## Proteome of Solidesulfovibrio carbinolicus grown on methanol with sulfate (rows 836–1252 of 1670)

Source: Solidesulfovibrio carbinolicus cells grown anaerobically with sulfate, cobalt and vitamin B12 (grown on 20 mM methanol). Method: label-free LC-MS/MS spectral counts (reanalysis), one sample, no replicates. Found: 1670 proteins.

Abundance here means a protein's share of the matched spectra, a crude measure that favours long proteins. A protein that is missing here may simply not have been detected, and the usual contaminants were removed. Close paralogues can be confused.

C3Y92_19545 (Fis family transcriptional regulator): 0.032%; C3Y92_15445 (Histidine kinase): 0.032%; C3Y92_11545 (Outer membrane lipoprotein carrier protein LolA): 0.032%; C3Y92_20460 (dTDP-4-dehydrorhamnose reductase): 0.032%; C3Y92_11400 (Uncharacterized protein): 0.032%; C3Y92_08785 (2-amino-3,7-dideoxy-D-threo-hept-6-ulosonate synthase): 0.032%; C3Y92_02905 (Phosphoesterase): 0.032%; ald (Alanine dehydrogenase): 0.032%; C3Y92_17990 (Cell division protein ZapB): 0.032%; C3Y92_11585 (DsrE/DsrF-like family protein): 0.032%; C3Y92_05205 (Response regulator): 0.032%; rfbD (dTDP-4-dehydrorhamnose reductase): 0.032%; C3Y92_14700 (Biotin attachment protein): 0.032%; C3Y92_04570 (Peroxiredoxin): 0.032%.
C3Y92_12945 (5-oxoprolinase): 0.032%; C3Y92_16570 (23S rRNA (Uracil(1939)-C(5))-methyltransferase RlmD): 0.032%; C3Y92_20370 (Transketolase): 0.032%; C3Y92_19010 (4Fe-4S ferredoxin): 0.032%; C3Y92_05040 (histidine kinase): 0.032%; C3Y92_02800 (ABC transporter substrate-binding protein): 0.032%; upp (Uracil phosphoribosyltransferase): 0.032%; C3Y92_18085 (Riboflavin synthase): 0.032%; pyrF (Orotidine 5'-phosphate decarboxylase): 0.032%; C3Y92_04425 (RNA-binding protein): 0.032%; C3Y92_08320 (Quinolinate synthase): 0.032%; C3Y92_11200 (TIGR01777 family protein): 0.032%; C3Y92_05085 (Uncharacterized protein): 0.032%; C3Y92_03195 (Sensory/regulatory protein RpfC): 0.032%.
C3Y92_05165 (Copper-translocating P-type ATPase): 0.032%; C3Y92_13575 (ABC transporter ATP-binding protein): 0.032%; C3Y92_06750 (Probable transcriptional regulatory protein C3Y92_06750): 0.032%; C3Y92_14240 (DNA polymerase III subunit alpha): 0.032%; C3Y92_12880 (M23 family peptidase): 0.032%; C3Y92_04995 (Pilus assembly protein CpaF): 0.032%; C3Y92_12610 (LUD domain-containing protein): 0.032%; C3Y92_20085 (WbqC family protein): 0.032%; C3Y92_14110 (Translocation protein TolB): 0.032%; C3Y92_16440 (Methyl-accepting chemotaxis protein): 0.032%; C3Y92_04250 ((4Fe-4S)-binding protein): 0.032%; C3Y92_01705 (Peptide ABC transporter permease): 0.032%; C3Y92_14780 (Molybdopterin-guanine dinucleotide biosynthesis protein MobB): 0.032%; mutS2 (Endonuclease MutS2): 0.032%.
C3Y92_05035 (Uncharacterized protein): 0.032%; C3Y92_01145 (Glycosyl transferase): 0.032%; C3Y92_18570 (Uncharacterized protein): 0.032%; gpmI (2,3-bisphosphoglycerate-independent phosphoglycerate mutase): 0.032%; C3Y92_08160 (Aspartokinase): 0.032%; C3Y92_12090 (Glycosyl transferase): 0.032%; C3Y92_13745 (Peptidoglycan-binding protein LysM): 0.032%; prfA (Peptide chain release factor 1): 0.032%; C3Y92_19295 (Tetraacyldisaccharide 4'-kinase): 0.032%; C3Y92_03290 (Phosphoenolpyruvate synthase): 0.032%; C3Y92_11850 (VOC domain-containing protein): 0.032%; rsmH (Ribosomal RNA small subunit methyltransferase H): 0.032%; C3Y92_06710 (Aminotransferase): 0.032%; rpsO (Small ribosomal subunit protein uS15): 0.032%.
C3Y92_03230 (histidine kinase): 0.032%; C3Y92_09420 (histidine kinase): 0.032%; C3Y92_13435 (Efflux RND transporter periplasmic adaptor subunit): 0.032%; C3Y92_04965 (Phosphohydrolase): 0.032%; C3Y92_07675 (Iron-regulated protein): 0.032%; C3Y92_13345 (Spore protein YkvP/CgeB glycosyl transferase-like domain-containing protein): 0.032%; trmE (tRNA modification GTPase MnmE): 0.032%; C3Y92_08205 (Ribosomal methyltransferase): 0.032%; C3Y92_17725 (3-dehydroquinate synthase II family protein): 0.032%; C3Y92_13475 (Chemotaxis protein MotB): 0.032%; C3Y92_00465 (RlmI/RlmK family 23S rRNA methyltransferase): 0.032%; thi4 (Thiamine thiazole synthase): 0.032%; C3Y92_05515 (Transcriptional regulator): 0.032%; C3Y92_04515 (Mercuric reductase): 0.032%.
leuC (3-isopropylmalate dehydratase large subunit): 0.032%; tgt (Queuine tRNA-ribosyltransferase): 0.032%; C3Y92_05975 (DUF3696 domain-containing protein): 0.032%; efp (Elongation factor P): 0.032%; C3Y92_01980 (Superoxide dismutase): 0.032%; C3Y92_09425 (Uncharacterized protein): 0.032%; C3Y92_19920 (L,D-TPase catalytic domain-containing protein): 0.032%; C3Y92_07035 (Peptidase M48): 0.032%; C3Y92_19105 (HAMP domain-containing protein): 0.032%; hemA (Glutamyl-tRNA reductase): 0.032%; C3Y92_13640 (YcaO domain-containing protein): 0.032%; miaB (tRNA-2-methylthio-N(6)-dimethylallyladenosine synthase): 0.032%; C3Y92_01725 (N-acetyltransferase): 0.032%; C3Y92_16180 (Methyl-accepting chemotaxis protein): 0.032%.
mqnE (Aminodeoxyfutalosine synthase): 0.032%; glnQ (Glutamine ABC transporter ATP-binding protein): 0.032%; C3Y92_09230 (Formate dehydrogenase accessory protein FdhE): 0.027%; C3Y92_20040 (Glycosyltransferase): 0.027%; C3Y92_14710 (biotin carboxylase): 0.027%; C3Y92_12255 (Sigma-54-dependent Fis family transcriptional regulator): 0.027%; C3Y92_14985 (Uncharacterized protein): 0.027%; C3Y92_13180 (GAF domain-containing protein): 0.027%; C3Y92_20365 (Transketolase): 0.027%; C3Y92_16190 (Uncharacterized protein): 0.027%; C3Y92_08805 (Response regulator): 0.027%; C3Y92_09650 (Methyltransferase): 0.027%; aroC (Chorismate synthase): 0.027%; C3Y92_15265 (Flavin reductase family protein): 0.027%.
purF (Amidophosphoribosyltransferase): 0.027%; C3Y92_17140 (Molybdenum-pterin-binding protein): 0.027%; C3Y92_00940 (Lipoprotein): 0.027%; C3Y92_15190 (Arylesterase): 0.027%; C3Y92_16725 ((Fe-S)-binding protein): 0.027%; C3Y92_01235 (ABC transporter): 0.027%; C3Y92_03995 (GTP pyrophosphokinase): 0.027%; C3Y92_00030 (Pilus assembly protein PilZ): 0.027%; C3Y92_06885 (M18 family aminopeptidase): 0.027%; C3Y92_10965 (Universal stress protein): 0.027%; C3Y92_04275 (NYN domain-containing protein): 0.027%; C3Y92_10110 (Pilus assembly protein PilF): 0.027%; C3Y92_04685 (Uncharacterized protein): 0.027%; C3Y92_00560 (Heterodisulfide reductase subunit B): 0.027%.
C3Y92_17665 (Peptidoglycan-binding protein): 0.027%; C3Y92_12785 (Nitronate monooxygenase): 0.027%; C3Y92_03715 (DNA-binding response regulator): 0.027%; larE (ATP-dependent sacrificial sulfur transferase LarE): 0.027%; C3Y92_19315 (Uncharacterized protein): 0.027%; mutL (DNA mismatch repair protein MutL): 0.027%; C3Y92_13140 (Peptidase): 0.027%; trmFO (Methylenetetrahydrofolate--tRNA-(uracil-5-)-methyltransferase TrmFO): 0.027%; rpoN (RNA polymerase sigma-54 factor): 0.027%; prfB (Peptide chain release factor 2): 0.027%; rpmA (Large ribosomal subunit protein bL27): 0.027%; C3Y92_01320 (Uncharacterized protein): 0.027%; C3Y92_10680 ((Fe-S)-binding protein): 0.027%; C3Y92_03575 (Glycosyl transferase): 0.027%.
C3Y92_17145 (Universal stress protein): 0.027%; C3Y92_13645 (Sulfurtransferase TusE): 0.027%; C3Y92_16135 (Thiamine pyrimidine synthase): 0.027%; C3Y92_11260 (Sensor histidine kinase): 0.027%; C3Y92_04990 (Cobyrinic acid a,c-diamide synthase): 0.027%; C3Y92_03775 (FAD-dependent oxidoreductase): 0.027%; C3Y92_13215 (Methyl-accepting chemotaxis protein): 0.027%; C3Y92_11450 (Chemotaxis protein CheW): 0.027%; C3Y92_16295 (DUF3551 domain-containing protein): 0.027%; C3Y92_03850 (Biopolymer transporter Tol): 0.027%; cobT (Nicotinate-nucleotide--dimethylbenzimidazole phosphoribosyltransferase): 0.027%; C3Y92_13790 (Protease): 0.027%; C3Y92_07605 (UvrABC system protein A): 0.027%; C3Y92_13115 (histidine kinase): 0.027%.
C3Y92_15640 (Methyl-accepting chemotaxis protein): 0.027%; C3Y92_13100 (Sensory/regulatory protein RpfC): 0.027%; C3Y92_15510 (Molybdopterin molybdenumtransferase): 0.027%; cysK (Cysteine synthase): 0.027%; dnaX (DNA polymerase III subunit gamma/tau): 0.027%; C3Y92_12400 (Uncharacterized protein): 0.027%; C3Y92_17195 (CBS domain-containing protein): 0.027%; rplR (Large ribosomal subunit protein uL18): 0.027%; raiA (Ribosome hibernation promoting factor): 0.027%; C3Y92_14695 (Uncharacterized protein): 0.027%; C3Y92_05375 (Aminotransferase): 0.027%; fabZ (3-hydroxyacyl-[acyl-carrier-protein] dehydratase FabZ): 0.027%; C3Y92_14730 (Purine nucleoside phosphorylase): 0.027%; C3Y92_00650 (CBS domain-containing protein): 0.027%.
C3Y92_19280 (Chemotaxis protein CheX): 0.027%; C3Y92_09795 (Molybdopterin oxidoreductase): 0.027%; fumC (Fumarate hydratase class II): 0.027%; gatA (Glutamyl-tRNA(Gln) amidotransferase subunit A): 0.027%; pglZ (BREX-3 system phosphatase PglZ): 0.027%; C3Y92_20590 (MobA/MobL protein domain-containing protein): 0.027%; C3Y92_18440 (Penicillin-binding protein activator LpoB): 0.027%; cpaB (Flp pilus assembly protein CpaB): 0.027%; C3Y92_19730 (CBS domain-containing protein): 0.027%; C3Y92_16925 (Class I SAM-dependent methyltransferase): 0.027%; C3Y92_01070 (Chemotaxis protein CheV): 0.027%; C3Y92_03095 (Methyltransferase type 11): 0.027%; C3Y92_04535 (Histidine phosphatase family protein): 0.027%; C3Y92_15980 (Phenylacetate--CoA ligase): 0.027%.
C3Y92_03170 (ATPase AAA-type core domain-containing protein): 0.027%; C3Y92_09655 (histidine kinase): 0.027%; C3Y92_13405 (DNA-binding response regulator): 0.027%; C3Y92_13350 (ADP-heptose--LPS heptosyltransferase): 0.027%; C3Y92_17670 (Phosphatase): 0.027%; C3Y92_12120 (Secondary thiamine-phosphate synthase enzyme): 0.027%; C3Y92_17625 (Nucleoside triphosphate pyrophosphohydrolase): 0.027%; C3Y92_18900 (Glycosyltransferase): 0.027%; C3Y92_14260 (Glycosyltransferase family 1 protein): 0.027%; C3Y92_01085 (Glycosyl transferase family 2): 0.027%; hrcA (Heat-inducible transcription repressor HrcA): 0.027%; C3Y92_10465 (DUF465 domain-containing protein): 0.027%; C3Y92_00080 (D-glycero-beta-D-manno-heptose-7-phosphate kinase): 0.027%; C3Y92_15525 (Acyltransferase): 0.027%.
C3Y92_14535 (Glycoside hydrolase family 42 N-terminal domain-containing protein): 0.027%; C3Y92_14140 (SH3 domain-containing protein): 0.027%; rplQ (Large ribosomal subunit protein bL17): 0.027%; C3Y92_04105 (Cytochrome C): 0.027%; C3Y92_03720 (Sensory/regulatory protein RpfC): 0.027%; C3Y92_07850 (Glycosyltransferase RgtA/B/C/D-like domain-containing protein): 0.027%; rplN (Large ribosomal subunit protein uL14): 0.027%; mqnC (Cyclic dehypoxanthine futalosine synthase): 0.027%; C3Y92_12990 (Cytochrome ubiquinol oxidase subunit I): 0.027%; C3Y92_11320 (Sensor histidine kinase): 0.027%; casB (Type I-E CRISPR-associated protein Cse2/CasB): 0.027%; C3Y92_19945 (ParA family protein): 0.027%; C3Y92_10785 (ABC transporter ATP-binding protein): 0.027%; C3Y92_17190 (D-glycerate dehydrogenase): 0.027%.
C3Y92_10390 (Outer membrane protein assembly factor BamD): 0.027%; C3Y92_20440 (TIGR04372 family glycosyltransferase): 0.027%; C3Y92_12040 (Magnesium/cobalt efflux protein): 0.027%; C3Y92_19590 (LysR family transcriptional regulator): 0.027%; C3Y92_16250 (Chitin deacetylase): 0.027%; C3Y92_04200 (MBL fold metallo-hydrolase): 0.027%; C3Y92_09505 (Glycolate oxidase iron-sulfur subunit): 0.027%; rpsI (Small ribosomal subunit protein uS9): 0.027%; C3Y92_13845 (CBS domain-containing protein): 0.027%; C3Y92_07690 (tRNA (adenine(58)-N(1))-methyltransferase TrmI): 0.027%; C3Y92_13090 (histidine kinase): 0.027%; phoU (Phosphate-specific transport system accessory protein PhoU): 0.027%; C3Y92_09470 (Uncharacterized protein): 0.027%; C3Y92_20260 (NAD-dependent dehydratase): 0.027%.
cas7e (Type I-E CRISPR-associated protein Cas7/Cse4/CasC): 0.027%; C3Y92_20275 (Uncharacterized protein): 0.027%; thiL (Thiamine-monophosphate kinase): 0.027%; C3Y92_19395 (Aminotransferase): 0.027%; C3Y92_01385 (Iron ABC transporter substrate-binding protein): 0.027%; C3Y92_18795 (Glycosyl transferase): 0.027%; fabF (3-oxoacyl-[acyl-carrier-protein] synthase 2): 0.027%; purM (Phosphoribosylformylglycinamidine cyclo-ligase): 0.027%; apt (Adenine phosphoribosyltransferase): 0.027%; rfbC (dTDP-4-dehydrorhamnose 3,5-epimerase): 0.027%; C3Y92_06325 (Phosphoesterase): 0.027%; C3Y92_15200 (Uncharacterized protein): 0.027%; C3Y92_16885 (DNA 3'-5' helicase): 0.027%; hypB (Hydrogenase accessory protein HypB): 0.027%.
C3Y92_01065 (ABC transporter ATP-binding protein): 0.027%; mltG (Endolytic murein transglycosylase): 0.027%; grpE (Protein GrpE): 0.027%; C3Y92_20500 (CDP-glycerol--poly(Glycerophosphate) glycerophosphotransferase): 0.027%; C3Y92_18995 (Exonuclease V subunit alpha): 0.027%; C3Y92_16750 (Exopolyphosphatase): 0.027%; C3Y92_05460 (Cell entry protein): 0.027%; C3Y92_15365 (DUF1800 domain-containing protein): 0.027%; C3Y92_08330 (Replication-associated recombination protein A): 0.027%; C3Y92_16485 (Methyltransferase type 11): 0.027%; C3Y92_08905 (Uncharacterized protein): 0.027%; C3Y92_14690 (Single-stranded DNA-binding protein): 0.027%; C3Y92_13530 (Response regulator): 0.027%; C3Y92_14520 (Glycosyl transferase): 0.023%.
C3Y92_06735 (ImmA/IrrE family metallo-endopeptidase): 0.023%; C3Y92_19650 (ABC transporter ATP-binding protein): 0.023%; C3Y92_00250 (Response regulator): 0.023%; C3Y92_00385 (Carbonic anhydrase): 0.023%; C3Y92_06905 (3',5'-cyclic-nucleotide phosphodiesterase): 0.023%; fcl (GDP-L-fucose synthase): 0.023%; psd (Phosphatidylserine decarboxylase proenzyme): 0.023%; prmA (Ribosomal protein L11 methyltransferase): 0.023%; C3Y92_15500 (Recombination-associated protein RdgC): 0.023%; C3Y92_16470 (DUF2092 domain-containing protein): 0.023%; C3Y92_17410 (Diguanylate cyclase DosC): 0.023%; C3Y92_17615 (Clp protease): 0.023%; C3Y92_03795 (Sensory/regulatory protein RpfC): 0.023%; coaD (Phosphopantetheine adenylyltransferase): 0.023%.
livG (High-affinity branched-chain amino acid ABC transporter ATP-binding protein LivG): 0.023%; C3Y92_09885 (Glutamyl-tRNA amidotransferase): 0.023%; C3Y92_15955 (Long-chain fatty acid--CoA ligase): 0.023%; C3Y92_07840 (Aminoglycoside phosphotransferase): 0.023%; thiM (Hydroxyethylthiazole kinase): 0.023%; C3Y92_19790 (diguanylate cyclase): 0.023%; C3Y92_15235 (Pilus assembly protein PilZ): 0.023%; C3Y92_16665 (NarL family transcriptional regulator): 0.023%; C3Y92_17620 (Colicin V production protein): 0.023%; C3Y92_13805 (Sirohydrochlorin cobaltochelatase): 0.023%; C3Y92_19065 (Histidine kinase): 0.023%; C3Y92_04725 (Transcriptional regulator): 0.023%; C3Y92_05045 (ATPase): 0.023%; C3Y92_00380 (Glycosyltransferase RgtA/B/C/D-like domain-containing protein): 0.023%.
C3Y92_19875 (Pyridoxal phosphate homeostasis protein): 0.023%; C3Y92_15555 (histidine kinase): 0.023%; C3Y92_03705 (Chemotaxis protein): 0.023%; C3Y92_18530 (RsbT co-antagonist protein RsbRD N-terminal domain-containing protein): 0.023%; secF (Protein-export membrane protein SecF): 0.023%; rplU (Large ribosomal subunit protein bL21): 0.023%; selB (Selenocysteine-specific elongation factor): 0.023%; C3Y92_20350 (Acylneuraminate cytidylyltransferase): 0.023%; C3Y92_09710 (Uncharacterized protein): 0.023%; C3Y92_20375 (Methyltransferase type 11): 0.023%; folP (Dihydropteroate synthase): 0.023%; C3Y92_07785 (Methanol dehydrogenase): 0.023%; C3Y92_05465 (ABC-type transport auxiliary lipoprotein component domain-containing protein): 0.023%; C3Y92_10970 (Serine/threonine protein kinase): 0.023%.
C3Y92_20415 (SAM-dependent methyltransferase): 0.023%; C3Y92_11085 (SPOR domain-containing protein): 0.023%; C3Y92_18385 (histidine kinase): 0.023%; coaBC (Coenzyme A biosynthesis bifunctional protein CoaBC): 0.023%; C3Y92_02910 (Adenosylcobinamide kinase): 0.023%; gpmA (2,3-bisphosphoglycerate-dependent phosphoglycerate mutase): 0.023%; C3Y92_05900 (DNA-binding response regulator): 0.023%; C3Y92_09860 (Glycosyl transferase): 0.023%; selA (L-seryl-tRNA(Sec) selenium transferase): 0.023%; C3Y92_11480 (Histidine kinase): 0.023%; C3Y92_05055 (thioredoxin-dependent peroxiredoxin): 0.023%; C3Y92_06515 (Biopolymer transporter Tol): 0.023%; C3Y92_16315 (Uncharacterized protein): 0.023%; dhaL (Dihydroxyacetone kinase subunit L): 0.023%.
C3Y92_03065 (Molybdopterin adenylyltransferase): 0.023%; C3Y92_10025 (Alcohol dehydrogenase): 0.023%; C3Y92_13760 (Peptidase M15C domain-containing protein): 0.023%; C3Y92_12535 (Nitroreductase): 0.023%; C3Y92_03345 (Fis family transcriptional regulator): 0.023%; C3Y92_16255 (Glycosyl hydrolase): 0.023%; mlaD (Outer membrane lipid asymmetry maintenance protein MlaD): 0.023%; C3Y92_06670 (diguanylate cyclase): 0.023%; C3Y92_16120 (Uncharacterized protein): 0.023%; C3Y92_19955 (Glycosyltransferase): 0.023%; C3Y92_05505 (tRNA (N6-isopentenyl adenosine(37)-C2)-methylthiotransferase MiaB): 0.023%; C3Y92_19030 (Ech hydrogenase subunit EchB): 0.023%; C3Y92_14165 (Pyruvate formate lyase-activating protein): 0.023%; tsaA (tRNA (N6-threonylcarbamoyladenosine(37)-N6)-methyltransferase TrmO): 0.023%.
C3Y92_14290 (ABC transporter ATP-binding protein): 0.023%; C3Y92_19910 (Sugar phosphate isomerase/epimerase): 0.023%; C3Y92_06865 (Two-component system response regulator): 0.023%; dksA (RNA polymerase-binding transcription factor DksA): 0.023%; C3Y92_07685 (histidine kinase): 0.023%; C3Y92_09705 (YkuD domain-containing protein): 0.023%; C3Y92_04120 (4Fe-4S ferredoxin): 0.023%; C3Y92_19555 (Chromosome partitioning protein ParB): 0.023%; C3Y92_00690 (Cyclic nucleotide-binding domain-containing protein): 0.023%; C3Y92_12980 (NAD(+) diphosphatase): 0.023%; C3Y92_08230 (Molybdopterin oxidoreductase): 0.023%; C3Y92_14440 (Methionyl-tRNA formyltransferase): 0.023%; C3Y92_18915 (Signaling protein): 0.023%; C3Y92_11390 (Potassium channel protein): 0.023%.
C3Y92_06850 (CCHC-type domain-containing protein): 0.023%; C3Y92_02320 (Chromosome partitioning protein ParA): 0.023%; C3Y92_20455 (Radical SAM protein): 0.023%; C3Y92_16205 (AlgX/AlgJ SGNH hydrolase-like domain-containing protein): 0.023%; C3Y92_12190 (Sulfurtransferase): 0.023%; C3Y92_19165 (D-alanyl-D-alanine carboxypeptidase): 0.023%; C3Y92_19765 (DNA-binding response regulator): 0.023%; C3Y92_14525 (ABC transporter ATP-binding protein): 0.023%; C3Y92_15260 (Flavodoxin family protein): 0.023%; menG (Demethylmenaquinone methyltransferase): 0.023%; C3Y92_10015 (Isoprenoid biosynthesis protein ElbB): 0.023%; C3Y92_02985 (5'-deoxynucleotidase): 0.023%; C3Y92_20075 (Radical SAM protein): 0.023%; C3Y92_14360 (NADH-quinone oxidoreductase subunit F): 0.023%.
C3Y92_16260 (Tetratricopeptide repeat protein): 0.023%; C3Y92_12425 (Metal ABC transporter ATP-binding protein): 0.023%; C3Y92_01680 (Glycosyl transferase family 2): 0.023%; C3Y92_02580 (Uncharacterized protein): 0.023%; C3Y92_19465 (Cytochrome C biosynthesis protein): 0.023%; C3Y92_10445 (phosphoglycolate phosphatase): 0.023%; C3Y92_13495 (DNA-binding transcriptional regulator NtrC): 0.023%; C3Y92_12460 (Small-conductance mechanosensitive channel): 0.023%; C3Y92_08350 (GAF domain-containing protein): 0.023%; C3Y92_03315 (Probable membrane transporter protein): 0.023%; C3Y92_13390 (Rrf2 family transcriptional regulator): 0.023%; C3Y92_17470 (Threonine ammonia-lyase): 0.023%; C3Y92_00180 (Colicin transporter): 0.023%; hflX (GTPase HflX): 0.023%.
C3Y92_09045 (DNA-binding protein): 0.023%; rplM (Large ribosomal subunit protein uL13): 0.023%; plsX (Phosphate acyltransferase): 0.023%; argF (Ornithine carbamoyltransferase): 0.023%; C3Y92_01400 (diguanylate cyclase): 0.023%; C3Y92_04745 (Sulfide/dihydroorotate dehydrogenase-like FAD/NAD-binding protein): 0.023%; C3Y92_00005 (Chromosomal replication initiator protein DnaA): 0.023%; C3Y92_01160 (ModE family transcriptional regulator): 0.023%; C3Y92_19100 (Phosphate ABC transporter ATP-binding protein): 0.023%; aroB (3-dehydroquinate synthase): 0.023%; sppA (Signal peptide peptidase SppA): 0.023%; C3Y92_12170 (Enoyl-[acyl-carrier-protein] reductase): 0.023%; C3Y92_12960 (M23 family peptidase): 0.023%; C3Y92_17920 (diguanylate cyclase): 0.023%.
C3Y92_10175 (Uncharacterized protein): 0.023%; C3Y92_10780 (ABC transporter ATP-binding protein): 0.023%; fliM (Flagellar motor switch protein FliM): 0.023%; C3Y92_11065 (Toluene tolerance protein): 0.023%; C3Y92_14615 (Universal stress protein): 0.023%; C3Y92_13270 (Cofactor-independent phosphoglycerate mutase): 0.023%; rpmC (Large ribosomal subunit protein uL29): 0.023%; ispDF (Bifunctional enzyme IspD/IspF): 0.023%; C3Y92_13850 (Phosphohydrolase): 0.023%; murG (UDP-N-acetylglucosamine--N-acetylmuramyl-(pentapeptide) pyrophosphoryl-undecaprenol N-acetylglucosamine transferase): 0.023%; C3Y92_00595 (Uncharacterized protein): 0.023%; C3Y92_07695 (Radical SAM protein): 0.023%; C3Y92_12675 (Tat pathway signal protein): 0.023%; C3Y92_00205 (Sensory/regulatory protein RpfC): 0.023%.
C3Y92_09785 (LemA family protein): 0.023%; tsaD (tRNA N6-adenosine threonylcarbamoyltransferase): 0.023%; C3Y92_19215 (ATP-dependent DNA helicase): 0.023%; C3Y92_08830 (Uncharacterized protein): 0.023%; C3Y92_01245 (DEAD-box ATP-dependent RNA helicase RhpA): 0.023%; rpsL (Small ribosomal subunit protein uS12): 0.023%; C3Y92_02815 (Chemotaxis protein MotB): 0.023%; C3Y92_08670 (Succinyl-CoA synthetase subunit beta): 0.023%; C3Y92_19135 (Cytochrome C): 0.023%; C3Y92_04600 (NADH:flavin oxidoreductase): 0.023%; C3Y92_15755 (Transcriptional regulator): 0.023%; C3Y92_18635 (Serine/threonine protein phosphatase): 0.023%; rpsJ (Small ribosomal subunit protein uS10): 0.023%; C3Y92_18470 (Uncharacterized protein): 0.023%.
amrS (AmmeMemoRadiSam system radical SAM enzyme): 0.023%; C3Y92_15590 (Probable membrane transporter protein): 0.023%; C3Y92_19090 (Phosphate regulon transcriptional regulatory protein PhoB): 0.023%; C3Y92_11250 (Spermidine synthase): 0.023%; C3Y92_20475 (Uncharacterized protein): 0.023%; C3Y92_14255 (Sigma-54-dependent Fis family transcriptional regulator): 0.023%; C3Y92_01575 (MBL fold metallo-hydrolase): 0.023%; C3Y92_18305 (Uncharacterized protein): 0.023%; C3Y92_17595 (Cytidine deaminase): 0.018%; C3Y92_18975 (Two-component system response regulator): 0.018%; C3Y92_18150 (Phosphodiesterase): 0.018%; C3Y92_08860 (Uncharacterized protein): 0.018%; C3Y92_01915 (Diguanylate cyclase): 0.018%; C3Y92_00950 (diguanylate cyclase): 0.018%.
C3Y92_14225 (ATP-binding protein): 0.018%; dsdA (Probable D-serine dehydratase): 0.018%; C3Y92_00495 (PRC-barrel domain-containing protein): 0.018%; C3Y92_01555 (Proline iminopeptidase): 0.018%; C3Y92_02010 (Universal stress protein): 0.018%; C3Y92_03950 (Uncharacterized protein): 0.018%; C3Y92_02650 (Histidine kinase): 0.018%; C3Y92_17275 (histidine kinase): 0.018%; C3Y92_03820 (Sigma-54-dependent Fis family transcriptional regulator): 0.018%; C3Y92_18670 (histidine kinase): 0.018%; C3Y92_01530 (dITP/XTP pyrophosphatase): 0.018%.